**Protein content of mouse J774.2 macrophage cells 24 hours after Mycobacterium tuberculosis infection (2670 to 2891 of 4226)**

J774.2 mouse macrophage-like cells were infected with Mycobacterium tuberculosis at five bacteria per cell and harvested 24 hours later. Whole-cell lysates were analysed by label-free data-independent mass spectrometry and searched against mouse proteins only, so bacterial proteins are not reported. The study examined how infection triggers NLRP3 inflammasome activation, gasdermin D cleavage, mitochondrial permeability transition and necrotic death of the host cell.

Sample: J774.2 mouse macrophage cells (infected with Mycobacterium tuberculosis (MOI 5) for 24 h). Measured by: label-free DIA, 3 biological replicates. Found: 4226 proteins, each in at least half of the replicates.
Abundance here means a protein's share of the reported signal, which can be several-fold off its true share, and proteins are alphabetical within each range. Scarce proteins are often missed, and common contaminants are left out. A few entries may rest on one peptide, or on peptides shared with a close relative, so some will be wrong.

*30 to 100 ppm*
Isobutyryl-CoA dehydrogenase, mitochondrial (Acad8) [Q9D7B6]; Acyl-coenzyme A thioesterase 13 (Acot13) [Q9CQR4]; Adhesion G protein-coupled receptor E1 (Adgre1) [Q61549]; 2-aminoethanethiol dioxygenase (Ado) [Q6PDY2]; Adenylosuccinate synthetase isozyme 1 (Adss1) [P28650]; Rho GTPase-activating protein 27 (Arhgap27) [A2AB59]; Rho GTPase-activating protein 45 (Arhgap45) [Q3TBD2]; E3 ubiquitin-protein ligase ARIH1 (Arih1) [Q9Z1K5]; Set1/Ash2 histone methyltransferase complex subunit ASH2 (Ash2l) [Q91X20]; Protein BUD31 homolog (Bud31) [Q6PGH1]; Complement C1q subcomponent subunit B (C1qb) [P14106]; Protein CASC3 (Casc3) [Q8K3W3]; Coiled-coil domain-containing protein 124 (Ccdc124) [Q9D8X2]; Coiled-coil domain-containing protein 25 (Ccdc25) [Q78PG9]; Protein CLEC16A (Clec16a) [Q80U30]; COX assembly mitochondrial protein homolog (Cmc1) [Q9CPZ8]; CCR4-NOT transcription complex subunit 7 (Cnot7) [Q60809]; COMM domain-containing protein 2 (Commd2) [Q8BXC6]; Cleavage and polyadenylation specificity factor subunit 1 (Cpsf1) [Q9EPU4]; Crooked neck-like protein 1 (Crnkl1) [P63154]; Lambda-crystallin homolog (Cryl1) [Q99KP3]; Cleavage stimulation factor subunit 1 (Cstf1) [Q99LC2]; RNA polymerase II subunit A C-terminal domain phosphatase (Ctdp1) [Q7TSG2]; Spliceosome-associated protein CWC15 homolog (Cwc15) [Q9JHS9]; Cytohesin-4 (Cyth4) [Q80YW0]; Dynactin subunit 4 (Dctn4) [Q8CBY8].
Elongator complex protein 2 (Elp2) [Q91WG4]; Electron transfer flavoprotein-ubiquinone oxidoreductase, mitochondrial (Etfdh) [Q921G7]; Exocyst complex component 4 (Exoc4) [O35382]; Histone-lysine N-methyltransferase EZH2 (Ezh2) [Q61188]; Squalene synthase (Fdft1) [P53798]; (3R)-3-hydroxyacyl-CoA dehydrogenase (Hsd17b8) [P50171]; Interferon-activable protein 203 (Ifi203) [O35368]; Immunoglobulin superfamily member 8 (Igsf8) [Q8R366]; Inhibitor of nuclear factor kappa-B kinase subunit epsilon (Ikbke) [Q9R0T8]; Integrator complex subunit 3 (Ints3) [Q7TPD0]; Integrin alpha-V (Itgav) [P43406]; Alpha-ketoglutarate dehydrogenase component 4 (Kgd4) [Q9CQX8]; Protein KTI12 homolog (Kti12) [Q9D1R2]; Phospholysine phosphohistidine inorganic pyrophosphate phosphatase (Lhpp) [Q9D7I5]; DNA ligase 3 (Lig3) [P97386]; Large subunit GTPase 1 homolog (Lsg1) [Q3UM18]; Protein LSM12 (Lsm12) [Q9D0R8]; Enoyl-[acyl-carrier-protein] reductase, mitochondrial (Mecr) [Q9DCS3]; tRNA (guanine-N(7)-)-methyltransferase (Mettl1) [Q9Z120]; Lactadherin (Mfge8) [P21956]; Muskelin (Mkln1) [O89050]; Mortality factor 4-like protein 1 (Morf4l1) [P60762]; Putative helicase MOV-10 (Mov10) [P23249]; Large ribosomal subunit protein uL2m (Mrpl2) [Q9D773]; Large ribosomal subunit protein mL46 (Mrpl46) [Q9EQI8]; Large ribosomal subunit protein uL29m (Mrpl47) [Q8K2Y7].
Large ribosomal subunit protein mL54 (Mrpl54) [Q9CPW3]; Large ribosomal subunit protein mL55 (Mrpl55) [Q9CZ83]; Small ribosomal subunit protein uS17m (Mrps17) [Q9CQE3]; Small ribosomal subunit protein mS25 (Mrps25) [Q9D125]; Metastasis-associated protein MTA1 (Mta1) [Q8K4B0]; Unconventional myosin-Va (Myo5a) [Q99104]; Unconventional myosin-IXb (Myo9b) [Q9QY06]; N-acylneuraminate-9-phosphatase (Nanp) [Q9CPT3]; NADH dehydrogenase [ubiquinone] 1 alpha subcomplex assembly factor 4 (Ndufaf4) [Q9D1H6]; Serine/threonine-protein kinase Nek7 (Nek7) [Q9ES74]; Nuclear respiratory factor 1 (Nrf1) [Q9WU00]; NudC domain-containing protein 3 (Nudcd3) [Q8R1N4]; Nucleoporin p58/p45 (Nup58) [Q8R332]; Protein O-GlcNAcase (Oga) [Q9EQQ9]; Oxysterol-binding protein-related protein 1 (Osbpl1a) [Q91XL9]; Protein polybromo-1 (Pbrm1) [Q8BSQ9]; Pyridoxal kinase (Pdxk) [Q8K183]; CDP-diacylglycerol--glycerol-3-phosphate 3-phosphatidyltransferase, mitochondrial (Pgs1) [Q8BHF7]; GPI-anchor transamidase (Pigk) [Q9CXY9]; 5'-AMP-activated protein kinase subunit beta-1 (Prkab1) [Q9R078]; N-acetyltaurine hydrolase (Pter) [Q60866]; Receptor-type tyrosine-protein phosphatase eta (Ptprj) [Q64455]; Rab3 GTPase-activating protein catalytic subunit (Rab3gap1) [Q80UJ7]; Ras-related protein Rab-5A (Rab5a) [Q9CQD1]; Ras GTPase-activating protein 3 (Rasa3) [Q60790]; RNA-binding protein 26 (Rbm26) [Q6NZN0].
2-iminobutanoate/2-iminopropanoate deaminase (Rida) [P52760]; Telomere-associated protein RIF1 (Rif1) [Q6PR54]; Serine/threonine-protein kinase RIO2 (Riok2) [Q9CQS5]; Ribonuclease H2 subunit A (Rnaseh2a) [Q9CWY8]; E3 ubiquitin-protein ligase RING2 (Rnf2) [Q9CQJ4]; E3 ubiquitin-protein ligase BRE1B (Rnf40) [Q3U319]; RNA polymerase II-associated protein 3 (Rpap3) [Q9D706]; Ribose-5-phosphate isomerase (Rpia) [P47968]; Regulation of nuclear pre-mRNA domain-containing protein 2 (Rprd2) [Q6NXI6]; Ras-related protein R-Ras (Rras) [P10833]; Ribosomal RNA-processing protein 7 homolog A (Rrp7a) [Q9D1C9]; Replication termination factor 2 (Rtf2) [Q99K95]; Ribosome maturation protein SBDS (Sbds) [P70122]; Stearoyl-CoA desaturase 2 (Scd2) [P13011]; Protein transport protein Sec16A (Sec16a) [E9QAT4]; Sentrin-specific protease 3 (Senp3) [Q9EP97]; U4/U6.U5 small nuclear ribonucleoprotein 27 kDa protein (Snrnp27) [Q8K194]; Sorting nexin-27 (Snx27) [Q3UHD6]; Transcription factor PU.1 (Spi1) [P17433]; Syntaxin-4 (Stx4) [P70452]; SUZ RNA-binding domain-containing (Szrd1) [Q6NXN1]; Transforming acidic coiled-coil-containing protein 1 (Tacc1) [Q6Y685]; Trans-Golgi network integral membrane protein 1 (Tgoln1/Tgoln2) [Q62313]; Mitochondrial import inner membrane translocase subunit Tim17-A (Timm17a) [Q9Z0V8]; Toll-like receptor 7 (Tlr7) [P58681]; TNFAIP3-interacting protein 1 (Tnip1) [Q9WUU8].
Torsin-1B (Tor1b) [Q9ER41]; Translocating chain-associated membrane protein 1 (Tram1) [Q91V04]; Tetratricopeptide repeat protein 33 (Ttc33) [Q9D6K7]; TYRO protein tyrosine kinase-binding protein (Tyrobp) [O54885]; Ubiquitin-like protein 5 (Ubl5) [Q9EPV8]; Vacuolar protein sorting-associated protein 11 homolog (Vps11) [Q91W86]; Vam6/Vps39-like protein (Vps39) [Q8R5L3]; WASH complex subunit 3 (Washc3) [Q9CR27]; WW domain-binding protein 2 (Wbp2) [P97765]; X-ray repair cross-complementing protein 6 (Xrcc6) [P23475]; Protein archease (Zbtb8os) [Q505B7]; Box C/D snoRNA protein 1 (Znhit6) [Q3UFB2].

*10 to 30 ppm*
ATP-binding cassette sub-family D member 3 (Abcd3) [P55096]; ABI gene family member 3 (Abi3) [Q8BYZ1]; Delta-aminolevulinic acid dehydratase (Alad) [P10518]; Arf-GAP with Rho-GAP domain, ANK repeat and PH domain-containing protein 3 (Arap3) [Q8R5G7]; Cysteine protease ATG4B (Atg4b) [Q8BGE6]; 2-oxoisovalerate dehydrogenase subunit alpha, mitochondrial (Bckdha) [P50136]; Branched-chain alpha-ketoacid dehydrogenase kinase (Bckdk) [O55028]; Bromodomain-containing protein 2 (Brd2) [Q7JJ13]; Calcium/calmodulin-dependent protein kinase type 1D (Camk1d) [Q8BW96]; T-complex protein 1 subunit zeta-2 (Cct6b) [Q61390]; Vacuolar fusion protein CCZ1 homolog (Ccz1) [Q8C1Y8]; B-cell differentiation antigen CD72 (Cd72) [P21855]; Craniofacial development protein 1 (Cfdp1) [O88271]; Cyclin-dependent kinases regulatory subunit 1 (Cks1b) [P61025]; Protein canopy homolog 4 (Cnpy4) [Q8BQ47]; COMM domain-containing protein 3 (Commd3) [Q63829]; Oxygen-dependent coproporphyrinogen-III oxidase, mitochondrial (Cpox) [P36552]; Protein disulfide isomerase Creld1 (Creld1) [Q91XD7].
CTP synthase 2 (Ctps2) [P70303]; RNA polymerase-associated protein CTR9 homolog (Ctr9) [Q62018]; Cathepsin S (Ctss) [O70370]; DDB1- and CUL4-associated factor 7 (Dcaf7) [P61963]; DDB1- and CUL4-associated factor 8 (Dcaf8) [Q8N7N5]; Dehydrogenase/reductase SDR family member 7B (Dhrs7b) [Q99J47]; 5-hydroxymethyl-dUMP N-hydrolase (Dnph1) [Q80VJ3]; Eukaryotic translation initiation factor 4 gamma 3 (Eif4g3) [Q80XI3]; Epsin-1 (Epn1) [Q80VP1]; Exosome complex component CSL4 (Exosc1) [Q9DAA6]; F-BAR domain only protein 2 (Fcho2) [Q3UQN2]; Cyclin-G-associated kinase (Gak) [Q99KY4]; DNA replication complex GINS protein SLD5 (Gins4) [Q99LZ3]; ARF GTPase-activating protein GIT2 (Git2) [Q9JLQ2]; Golgi phosphoprotein 3 (Golph3) [Q9CRA5]; Maleylacetoacetate isomerase (Gstz1) [Q9WVL0]; Adenosine 5'-monophosphoramidase HINT2 (Hint2) [Q9D0S9]; Interferon-induced transmembrane protein 2 (Ifitm2) [Q99J93].
Integrator complex subunit 14 (Ints14) [Q8R3P6]; Iron-sulfur cluster assembly enzyme ISCU (Iscu) [Q9D7P6]; Pre-mRNA-splicing factor ISY1 homolog (Isy1) [Q69ZQ2]; Protein IWS1 homolog (Iws1) [Q8C1D8]; Kinesin-like protein KIF11 (Kif11) [Q6P9P6]; Kinesin-like protein KIF2A (Kif2a) [P28740]; Core histone macro-H2A.1 (Macroh2a1) [Q9QZQ8]; Dual specificity mitogen-activated protein kinase kinase 2 (Map2k2) [Q63932]; MORC family CW-type zinc finger protein 3 (Morc3) [F7BJB9]; Double-strand break repair protein MRE11 (Mre11) [Q61216]; Large ribosomal subunit protein bL27m (Mrpl27) [Q99N92]; Large ribosomal subunit protein mL49 (Mrpl49) [Q9CQ40]; Protein MTSS 1 (Mtss1) [Q8R1S4]; Alpha-N-acetylgalactosaminidase (Naga) [Q9QWR8]; Neurochondrin (Ncdn) [Q9Z0E0]; NADH dehydrogenase [ubiquinone] 1 alpha subcomplex assembly factor 2 (Ndufaf2) [Q59J78]; Neudesin (Nenf) [Q9CQ45]; Neuroguidin (Ngdn) [Q9DB96].
Deaminated glutathione amidase (Nit1) [Q8VDK1]; Neurolysin, mitochondrial (Nln) [Q91YP2]; Nuclear receptor-binding protein (Nrbp1) [Q99J45]; 5'-nucleotidase domain-containing protein 1 (Nt5dc1) [Q8C5P5]; Protein odr-4 homolog (Odr4) [Q4PJX1]; Oxysterol-binding protein-related protein 11 (Osbpl11/Osbpl10) [Q8CI95]; P2X purinoceptor 7 (P2rx7) [Q9Z1M0]; Prolyl 4-hydroxylase subunit alpha-1 (P4ha1) [Q60715]; Prenylcysteine oxidase 1-like (Pcyox1l) [Q8C7K6]; Peroxisomal membrane protein 11B (Pex11b) [Q9Z210]; PHD finger protein 11 (Phf11) [A6H5X4]; Phosphatidylinositol 4-phosphate 5-kinase type-1 gamma (Pip5k1c) [O70161]; Procollagen-lysine,2-oxoglutarate 5-dioxygenase 1 (Plod1) [Q9R0E2]; Plexin-A1 (Plxna1) [P70206]; DNA-directed RNA polymerase I subunit RPA1 (Polr1a) [O35134]; Protein phosphatase 3 catalytic subunit alpha (Ppp3ca) [P63328]; Lysosomal thioesterase PPT2 (Ppt2) [O35448]; Ras-related protein Rab-4B (Rab4b) [Q91ZR1].
Ras-related protein Rab-9A (Rab9a) [Q9R0M6]; Ras-related protein Rap-2c (Rap2c) [Q8BU31]; RNA-binding protein 34 (Rbm34) [Q8C5L7]; CapZ-interacting protein (Rcsd1) [Q3UZA1]; Ribulose-phosphate 3-epimerase (Rpe) [Q8VEE0]; Ribosomal RNA-processing protein 8 (Rrp8) [Q9DB85]; RNA polymerase-associated protein RTF1 homolog (Rtf1) [A2AQ19]; Signal peptidase complex catalytic subunit SEC11C (Sec11c) [Q9D8V7]; Small EDRK-rich factor 2 (Serf2) [P84102]; Actin-histidine N-methyltransferase (Setd3) [Q91WC0]; SWI/SNF complex subunit SMARCC2 (Smarcc2) [Q6PDG5]; Synaptosomal-associated protein 29 (Snap29) [Q9ERB0]; Sphingosine kinase 2 (Sphk2) [Q9JIA7]; RNA polymerase II subunit A C-terminal domain phosphatase SSU72 (Ssu72) [Q9CY97]; Serine/threonine-protein kinase 38-like (Stk38l) [Q7TSE6]; Formylglycine-generating enzyme (Sumf1) [Q8R0F3]; Synaptojanin-2-binding protein (Synj2bp) [Q9D6K5]; F-box-like/WD repeat-containing protein TBL1X (Tbl1x) [Q9QXE7].
Transducin beta-like protein 3 (Tbl3) [Q8C4J7]; tRNA (32-2'-O)-methyltransferase regulator THADA (Thada) [A8C756]; THO complex subunit 6 homolog (Thoc6) [Q5U4D9]; Transportin-2 (Tnpo2) [Q99LG2]; tRNA (guanine(37)-N(1))-methyltransferase (Trmt5) [Q9D0C4]; Translin-associated factor X-interacting protein 1 (Tsnaxip1) [Q99P25]; Tubulin beta-2A chain (Tubb2a) [Q7TMM9]; Protein unc-45 homolog A (Unc45a) [Q99KD5]; Cytochrome b-c1 complex subunit 9 (Uqcr10) [Q8R1I1]; Vacuolar protein sorting-associated protein 16 homolog (Vps16) [Q920Q4]; Vacuolar protein sorting-associated protein 4A (Vps4a) [Q8VEJ9]; WASH complex subunit 1 (Washc1) [Q8VDD8]; WD repeat-containing protein 70 (Wdr70) [Q3TWF6]; Protein YIF1B (Yif1b) [Q9CX30]; Threonylcarbamoyl-AMP synthase (Yrdc) [Q3U5F4]; Outer kinetochore KNL1 complex subunit ZWINT (Zwint) [Q9CQU5].